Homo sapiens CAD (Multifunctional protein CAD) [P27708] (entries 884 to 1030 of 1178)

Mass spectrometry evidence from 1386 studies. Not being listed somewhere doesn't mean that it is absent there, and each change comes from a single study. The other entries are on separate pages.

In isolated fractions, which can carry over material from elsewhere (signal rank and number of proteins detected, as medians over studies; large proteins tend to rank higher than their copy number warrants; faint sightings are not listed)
PC-3 cells, membranes [no. 730 of 4600 (1 study)]
ASC52telo cells, extracellular vesicles [no. 670 of 3700 (1 study)]
HEK293 cells, mitochondria [no. 670 of 3600 (4 studies, 300 to 1900)]
A549 cells, culture medium [no. 610 of 2900 (2 studies, 180 to 1000)]
OMM2.5 cells, extracellular vesicles [no. 450 of 1600 (1 study)]
HEK293F cells, cytosol [no. 610 of 2900 (1 study)]
Huh7 cells, cytoplasm [no. 880 of 5700 (1 study)]
iPSC-derived astrocytes, extracellular vesicles (Homo sapiens with JC polyomavirus) [no. 740 of 3600 (1 study)]
AMO-1 cells, cell surface [no. 630 of 2600 (3 studies, 210 to 750)]
HCT116 cells, culture medium [no. 600 of 2400 (1 study)]
Caco-2 cells, membranes [no. 650 of 2600 (1 study)]
C91/PL cells, virions (Homo sapiens with Human T-lymphotropic virus 1) [no. 580 of 2100 (1 study)]
fetal cortex cerebroids, cellular CHAPS-soluble fraction [no. 670 of 2700 (1 study)]
SHEP21N cells, membranes [no. 730 of 3200 (1 study)]
K562 cells, lysosomes [no. 790 of 3700 (1 study)]
HEK293T cells, lysosomes [no. 660 of 2600 (1 study)]
HIPEC cells, extracellular vesicles (Homo sapiens with Human betaherpesvirus 5) [no. 630 of 2300 (1 study)]
AC16 cells, extracellular vesicles [no. 600 of 2000 (1 study)]
fibroblasts, nucleus (Homo sapiens with Murine respirovirus) [no. 1100 of 6600 (1 study)]
HEK293 cells, culture medium [no. 680 of 2500 (1 study)]
SW480 cells, culture medium [no. 820 of 3700 (2 studies, 460 to 1200)]
NCCIT cells, membranes [no. 800 of 3400 (1 study)]
BEAS-2B cells, cytoplasm [no. 850 of 3800 (1 study)]
MM.1S cells, cell surface [no. 760 of 2900 (1 study)]
HCT116 cells, mitochondria [no. 760 of 2700 (1 study)]
HCT116 cells, nucleus [no. 930 of 4100 (2 studies, 690 to 1200)]
MIA PaCa-2 cells, culture medium [no. 760 of 2600 (2 studies, 760 to 770)]
neuroblastoma xenograft, plasma membrane [no. 1000 of 4400 (1 study)]
engineered vascular tissue, soluble extract [no. 1400 of 8100 (1 study)]
16HBE14o- cells, microvesicles [no. 1000 of 3800 (1 study)]
fibroblasts, nucleus [no. 1300 of 6600 (1 study)]
A549 cells, early endosomes (Homo sapiens with Influenza A virus) [no. 1500 of 7400 (1 study)]
cerebral cortex, microvessels [no. 1300 of 6100 (1 study)]
U2OS cells, mitochondria-enriched membranes [no. 1100 of 3900 (1 study)]
A549 cells, late endosomes (Homo sapiens with Influenza A virus) [no. 1500 of 7200 (1 study)]
NLF cells, plasma membrane [no. 1200 of 4300 (1 study)]
RPE1 cells, chromatin [no. 1200 of 4600 (1 study)]
HEK293F cells, nucleus [no. 1300 of 5100 (1 study)]
spinal cord, synaptoneurosomes [no. 1300 of 5500 (1 study)]
SK-N-BE(2)-C cells, plasma membrane [no. 1300 of 4900 (1 study)]
MDA-MB-231 cells, nucleus [no. 1200 of 4600 (1 study)]
NB-EBC1 cells, plasma membrane [no. 1300 of 5000 (1 study)]

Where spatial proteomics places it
cytosol [NCI-H1975 cells, NCI-H2009 cells, NCI-H727 cells, HEK293 cells, THP-1 cells, iNeurons]

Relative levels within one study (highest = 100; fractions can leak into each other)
PC-3 cells 100, ABC-1 cells 22, RERF-LC-KJ cells 6
HCC1569 cells 100, LCC2 cells 62, MCF7 cells 54, HCC1937 cells 53, down to SK-BR-3 cells 43
induced pluripotent stem cells 100, neural progenitor cells 3, cortical neurons 1
induced pluripotent stem cells 100, embryoid bodies 78, foreskin fibroblasts 53
HL-60 cells 100, U-937 cells 94, NB4 cells 89, HEL92.1.7 cells 87, down to UT-7 cells 34
A375 cells 100, SH-4 cells 95, RPMI-7951 cells 87, SK-MEL-3 cells 74, down to SK-MEL-1 cells 32
MHH-CALL-2 cells 100, NALM-16 cells 82, KOPN-8 cells 80, Jurkat cells 78, down to MHH-CALL-3 cells 26
COR-L24 cells 100, KYSE-270 cells 68, TT cells 44, SU.86.86 cells 28
MIA PaCa-2 cells 100, PL45 cells 73, AsPC-1 cells 39, Hs 766T cells 28
PNT2 cells membranes 100, SK-BR-3 cells membranes 42, Caco-2 cells membranes 32
fractions of trophectoderm stem cells: nanovesicles 100, whole 59, extracellular vesicles 49
HLF cells 100, HLE cells 99, PLC/PRF/5 cells 88, SNU-182 cells 88, down to HepG2 cells 24
U266 cells extracellular vesicles 100, H929 cells extracellular vesicles 89, MM.1S cells extracellular vesicles 10
Panc 10.05 cells 100, MIA PaCa-2 cells 79, SW1990 cells 76, HPAC cells 60, down to PANC-1 cells 54
A549 cells 100, HEK293 cells 100, Jurkat cells 98, K562 cells 94, down to LNCaP cells 24
IGROV1 cells 100, SK-OV-3 cells 80, ES-2 cells 78, A2780 cells 63, down to NIH:OVCAR-3 cells 39
reticulocytes 100, bone marrow reticulocytes 55, red blood cells 4
fractions of neural stem cells: cytosol 100, whole 81, nucleus 18
MOLM-16 cells 100, K562 cells 51, NOMO-1 cells 42
MCF10A cells 100, MDA-MB-231 cells 84, BT-549 cells 50
fractions of MDA-MB-231 cells: small extracellular vesicles 100, blebbisomes 20, motile vesicles 15, large extracellular vesicles 6

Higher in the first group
EBV infection (2 days) vs uninfected, in primary B cells isolated from human peripheral blood and cultured: 1.5-fold (n=3)
EBV infection (4 days) vs uninfected, in primary B cells isolated from human peripheral blood and cultured: 2.1-fold (n=3)
EBV infection (7 days) vs uninfected, in primary B cells isolated from human peripheral blood and cultured: 1.9-fold (n=3)
EBV infection (14 days) vs uninfected, in primary B cells isolated from human peripheral blood and cultured: 1.8-fold (n=3)
EBV infection (28 days) vs uninfected, in primary B cells isolated from human peripheral blood and cultured: 2.3-fold (n=3)
3D culture vs 2D culture, in human C3A hepatocellular carcinoma cells: 1.5-fold (n=3)
SARS-CoV-2 infection (24 h) vs mock, in human Calu-3 cells: 1.6-fold (n=3)
development group (neonates and infants) vs children and adults, in brain microvessels isolated from post-mortem human cortex: 2.1-fold (n=10)
96 h after BCR stimulation vs before stimulation, in primary chronic lymphocytic leukemia B cells from peripheral blood of patients, cultured ex vivo: 1.7-fold (n=6)
colon tumour vs non-tumour mucosa, in extracellular vesicles isolated from the interstitium of human colon tissue: 1.9-fold (n=10)
primary colorectal cancer tumour vs normal colon tissue, in formalin-fixed paraffin-embedded tissue from colorectal cancer patients: 1.9-fold (n=16)
colorectal adenocarcinoma vs matched benign colonic mucosa, in colorectal adenocarcinoma tissue of colorectal cancer patients vs colonic mucosa of colorectal cancer patients: 2.6-fold (n=15)
STIL vs FOXJ1-negative epithelium, in laser-microdissected epithelial cells from human fallopian tube lesions and high-grade serous carcinoma: 1.8-fold (n=8)
invasive carcinoma vs FOXJ1-negative epithelium, in laser-microdissected epithelial cells from human fallopian tube lesions and high-grade serous carcinoma: 2-fold (n=6)
Httex1 72Q-GFP vs GFP alone, in urea-soluble insoluble fraction of human HEK293 cells transfected with huntingtin exon 1 constructs: 5-fold (n=3)
GTPBP8 knockout vs wild type, in mitochondria isolated from human HEK293 cells: 1.6-fold (n=3)
MG132 vs DMSO in cysteine-free medium, in human HEK293T cells: 2.1-fold (n=4)
HNF4A DNA-binding domain deletion vs wild type, at day 16, in immature hepatocytes (day 16 of differentiation) derived from human embryonic stem cells: 2.1-fold (n=4)
serum-free substitute vs fetal bovine serum at seeding, 1 week culture, in 3D spheroids of primary human hepatocytes: 1.5-fold (n=4)
JMJD5 knockout vs wild type, in human HepG2 cells: 1.5-fold (n=3)
MERS-CoV infection (24 h) vs mock, in human Huh7 hepatoma cells: 1.4-fold (n=3)
iPSC 201B7 vs parental dermal fibroblasts, in human induced pluripotent stem cells 201B7 vs human dermal fibroblasts HDF1388 in culture: 1.7-fold (n=3)
TNFα and IL-1β stimulation (14 days) vs unstimulated, in small extracellular vesicles from the supernatant of human iPSC-derived astrocytes: 1.5-fold (n=5)
day 34 vs day 22 of differentiation, in kidney organoids differentiated from human induced pluripotent stem cells: 1.6-fold (n=3)
hepatocellular carcinoma tumor vs adjacent non-tumor tissue, in liver tissue from patients with hepatocellular carcinoma: 3.7-fold (n=124)
lung adenocarcinoma vs matched adjacent normal lung, in surgically resected lung tissue from lung adenocarcinoma patients: 13-fold (n=22)
lung tumor vs normal tumor-adjacent tissue, in lung tissue of non-small cell lung cancer patients: 1.6-fold (n=25)
classical Hodgkin lymphoma cells vs small lymphocytic lymphoma cells, in laser-microdissected cells from FFPE lymph node tissue of a patient with composite lymphoma: 2.1-fold (n=4, technical repeats)
pancreatoblastoma vs normal, in formalin-fixed paraffin-embedded pancreas tissue from people: 1.9-fold (n=9)
pancreatic ductal adenocarcinoma vs normal, in formalin-fixed paraffin-embedded pancreas tissue from people: 1.7-fold (n=9)
signet ring carcinoma cells vs non-cancerous epithelial cells, in laser-microdissected cells from formalin-fixed prostate tissue of a patient with signet ring cell carcinoma: 4.4-fold (n=3)
STAU1 knockdown vs control, in human RD embryonal rhabdomyosarcoma cells: 1.6-fold (n=3)
2 days after wounding vs 1 day after wounding, in full-thickness skin biopsies from leg wounds of healthy older adults: 1.4-fold (n=14)
7 days after wounding vs 1 day after wounding, in full-thickness skin biopsies from leg wounds of healthy older adults: 1.4-fold (n=14)
TNF plus cycloheximide (4 h) vs before treatment, in culture supernatant of human THP-1 cells: 1.9-fold (n=4)
U266 EVs vs MM.1s EVs, in extracellular vesicles from human U266 multiple myeloma cells vs extracellular vesicles from human MM.1s multiple myeloma cells: 9.5-fold (n=3)
olaparib vs DMSO, both ARH3 knockout with 90 min H2O2, in chromatin fraction of human U2OS ARH3 knockout cells: 1.7-fold (n=4)

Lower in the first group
doxycycline-induced EWSR1-FLI1 knockdown vs untreated, in human A673 Ewing sarcoma cells with doxycycline-inducible EWSR1-FLI1 shRNA: 1.7-fold (n=3)
24 h after induction vs uninduced, both DMSO vehicle, in chromatin fraction of human BLaER1 cells: 2.3-fold (n=3)
bone marrow (immature) reticulocytes vs circulating reticulocytes, in human bone marrow reticulocytes vs human circulating reticulocytes isolated from peripheral blood: 1.9-fold (n=4)
BT-549 triple-negative breast cancer cells vs non-tumorigenic MCF-10A cells, in human BT-549 breast cancer cells vs human MCF-10A breast epithelial cells: 2-fold (n=9)
day 25 vs day 0 of differentiation, in human cerebral organoids derived from stem cells: 1.5-fold (n=4)
day 43 vs day 0 of differentiation, in human cerebral organoids derived from stem cells: 1.5-fold (n=4)
day 70 vs day 0 of differentiation, in human cerebral organoids derived from stem cells: 1.7-fold (n=4)
day 120 vs day 0 of differentiation, in human cerebral organoids derived from stem cells: 1.7-fold (n=4)
doxycycline-induced EWSR1-FLI1 knockdown vs untreated, in human CHLA-10 Ewing sarcoma cells with doxycycline-inducible EWSR1-FLI1 shRNA: 1.5-fold (n=3)
IKKα knockout vs wild type, in human colorectal cancer patient-derived organoid cells: 1.8-fold (n=3)
neurons vs neural progenitor cells, in cortical neurons differentiated from human induced pluripotent stem cells vs neural progenitor cells differentiated from human induced pluripotent stem cells: 3.3-fold (n=6)
cortical organoids (IDMA medium) vs undifferentiated iPSCs, in 10-week cortical organoids differentiated from human induced pluripotent stem cells vs human induced pluripotent stem cells (UCLiOO017-A-1 line): 7.9-fold (n=3)
cortical organoids (BrainPhys medium) vs undifferentiated iPSCs, in 10-week cortical organoids differentiated from human induced pluripotent stem cells vs human induced pluripotent stem cells (UCLiOO017-A-1 line): 7.3-fold (n=3)
30 days of differentiation vs undifferentiated stem cells, in human neocortex-derived neuroepithelial stem cell cultures: 2.2-fold (n=3)
60 days of differentiation vs undifferentiated stem cells, in human neocortex-derived neuroepithelial stem cell cultures: 1.8-fold (n=3)
90 days of differentiation vs undifferentiated stem cells, in human neocortex-derived neuroepithelial stem cell cultures: 1.8-fold (n=3)
120 days of differentiation vs undifferentiated stem cells, in human neocortex-derived neuroepithelial stem cell cultures: 2.2-fold (n=2)
embryoid body differentiation vs undifferentiated stem cells, in embryoid bodies differentiated from human HS980 embryonic stem cells vs human HS980 embryonic stem cells: 1.4-fold (n=3)
doxycycline-induced EWSR1-FLI1 knockdown vs untreated, in human EW-22 Ewing sarcoma cells with doxycycline-inducible EWSR1-FLI1 shRNA: 1.6-fold (n=3)
doxycycline-induced EWSR1-FLI1 knockdown vs untreated, in human EW-7 Ewing sarcoma cells with doxycycline-inducible EWSR1-FLI1 shRNA: 1.5-fold (n=3)
chronic heat stress 39 °C for 4 days vs 37 °C, Hsp90β knockout, in human HEK293T cells: 1.6-fold (n=3)
day 11 vs day 7 of culture, in human hematopoietic stem cells cultured ex vivo: 1.5-fold (n=4)
day 12 of hepatogenic differentiation vs day 0 undifferentiated, in human induced pluripotent stem cells undergoing hepatogenic differentiation: 4.4-fold (n=4)
day 12 of HC3X differentiation vs day 0 undifferentiated, in human induced pluripotent stem cells undergoing hepatogenic differentiation: 4.6-fold (n=4)
day 20 of HC3X differentiation vs day 0 undifferentiated, in human induced pluripotent stem cells undergoing hepatogenic differentiation: 7.6-fold (n=4)
narciclasine (24 h) vs DMSO, in human HMC3 microglial cells: 1.5-fold (n=3)
LYN knockout vs wild type, in secreted proteins in serum-free conditioned medium of human HS-5 bone marrow stromal cells: quantified only in LYN WT (n=3)
ionizing radiation-induced senescence vs proliferating cells, in human hTERT RPE-1 retinal pigment epithelial cells: 2.2-fold (n=4)
day 7 vs day 0 of differentiation, in human imBMEP-A immortalized bone marrow erythroid progenitor cells: 1.8-fold (n=8)
induced hepatocytes vs iPSCs, both control, in induced hepatocytes differentiated from human iPSCs in culture vs human induced pluripotent stem cells: 3-fold (n=5)
Ngn2-induced neurons (18 days) vs hiPSCs, in human hiPSC-derived Ngn2-induced neurons vs human hiPSCs: 3.5-fold (n=2)
differentiation time point 10 vs time point 1, in human iPSC-derived NGN2-induced glutamatergic neurons: 1.9-fold (n=2)
day 1 vs day 0 of neuronal differentiation, in H9 human embryonic stem cells differentiating into induced neurons by NGN2 induction: 1.3-fold (n=2)
day 2 vs day 0 of neuronal differentiation, in H9 human embryonic stem cells differentiating into induced neurons by NGN2 induction: 1.8-fold (n=2)
day 4 vs day 0 of neuronal differentiation, in H9 human embryonic stem cells differentiating into induced neurons by NGN2 induction: 2.3-fold (n=2)
day 6 vs day 0 of neuronal differentiation, in H9 human embryonic stem cells differentiating into induced neurons by NGN2 induction: 2.4-fold (n=2); this study has 3 more such comparisons
9 days of differentiation vs undifferentiated iPSCs, in human iPSC-derived NGN2-induced glial-free excitatory neurons (igNeurons) differentiated from iPSCs: 8.7-fold (n=3)
day 21 vs day 15 of differentiation, in human iPSC-derived NGN2-induced glial-free excitatory neurons (igNeurons) differentiated from iPSCs: 1.5-fold (n=3)
day 40 neurons vs undifferentiated iPSCs, in human iPSC-derived NGN2-induced glial-free excitatory neurons (igNeurons) differentiated from iPSCs: 26-fold (n=3)
day 7 of neuronal induction vs undifferentiated iPSCs, in human iPSC-derived cells carrying doxycycline-inducible NGN2, cultured feeder-free: 2.5-fold (n=3)
day 14 of neuronal induction vs undifferentiated iPSCs, in human iPSC-derived cells carrying doxycycline-inducible NGN2, cultured feeder-free: 2.6-fold (n=3)
day 60 vs day 5 of maturation, wild type, in human iPSC-derived cardiomyocytes: 8.1-fold (n=3)
day 60 vs day 5 of maturation, cTnC D65A mutant, in human iPSC-derived cardiomyocytes: 3-fold (n=3)
day 17 of differentiation vs day 0, in human induced pluripotent stem cells differentiated into keratinocytes in culture: 2.2-fold (n=5)
day 3 of neuronal differentiation vs undifferentiated iPSCs, in human KOLF2.1J iPSCs differentiated into neurons in culture: 1.9-fold (n=5)